Rattus norvegicus Top2b, DNA topoisomerase 2

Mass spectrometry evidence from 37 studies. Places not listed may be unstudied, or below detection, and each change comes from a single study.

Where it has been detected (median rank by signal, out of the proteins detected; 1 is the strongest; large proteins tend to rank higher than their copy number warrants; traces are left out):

- neurointermediate lobe of pituitary  #250 of 7400 (2 studies, 210 to 290)
- oligodendrocyte precursor cells  #340 of 3400 (1 study)
- frontal cortex  #520 of 6700 (1 study)
- thymus  #580 of 3800 (1 study)
- biotube graft  #380 of 1600 (1 study)
- R28 cells  #680 of 4200 (1 study)
- cardiomyocyte-neuron co-culture  #550 of 2500 (1 study)
- astrocytes  #810 of 3700 (1 study)
- prostate  #950 of 3900 (1 study)
- cerebellum molecular layer  #1300 of 5100 (1 study)
- glomerulus  #1600 of 6200 (1 study)
- heart left ventricle  #1200 of 3300 (2 studies, 1000 to 1400)
- NR8383 cells  #1800 of 6000 (1 study)
- cardiomyocytes  #1800 of 5500 (1 study)
- atrial cardiomyocytes  #1700 of 4400 (1 study)
- bone marrow mesenchymal stromal cells  #2200 of 7300 (1 study)
- cerebellar white matter  #1900 of 4900 (1 study)
- lung  #2400 of 7600 (2 studies, 1600 to 3200)
- Sertoli cells  #1900 of 4400 (1 study)
- kidney  #2300 of 6200 (2 studies, 1800 to 2700)
- trigeminal ganglion  #2100 of 4800 (1 study)
- testis  #2000 of 4400 (2 studies, 1800 to 2100)
- spinal cord  #2600 of 6700 (2 studies, 1800 to 3400)
- spermatocytes  #2100 of 4300 (1 study)
- liver  #2400 of 5300 (2 studies, 1600 to 3100)
- submandibular gland  #2400 of 4700 (1 study)
- kidney tubules  #2800 of 5900 (1 study)
- cerebral cortex  #2300 of 3900 (1 study)
- heart  #2600 of 4600 (5 studies, 600 to 3100)
- spermatids  #2600 of 4200 (1 study)
- INS-1E cells  #3500 of 6300 (2 studies, 1600 to 5300)
- cultured neuronal cells  #3600 of 6300 (1 study)

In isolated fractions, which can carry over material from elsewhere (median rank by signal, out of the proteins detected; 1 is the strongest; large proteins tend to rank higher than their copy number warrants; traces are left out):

- INS-1E cells, membranes  #430 of 9300 (1 study)
- forebrain, nucleus  #200 of 850 (1 study)
- frontal cortex, synaptosomes  #1800 of 6700 (1 study)

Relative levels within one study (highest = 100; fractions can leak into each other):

- lung 100, testis 72, kidney 49, skeletal muscle 47
- fractions of INS-1E cells: membranes 100, nucleus 7, whole 3, cytoplasm 1

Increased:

- 6 h after oleic acid vs before treatment, in lung tissue of rats: 2x (n=3)

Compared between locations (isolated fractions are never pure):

- cytoplasm vs total lysate, in Rattus norvegicus INS-1E cells: 3.3x lower (n=3)
- membrane fraction vs total lysate, in Rattus norvegicus INS-1E cells: 28x higher (n=3)
- nucleus vs total lysate, in Rattus norvegicus INS-1E cells: 2.4x higher (n=3)
- tubules vs glomeruli, after ex vivo perifusion, in Rattus norvegicus: 3x lower (n=3)
- lung vs kidney, in Rattus norvegicus: 1.9x higher (n=4)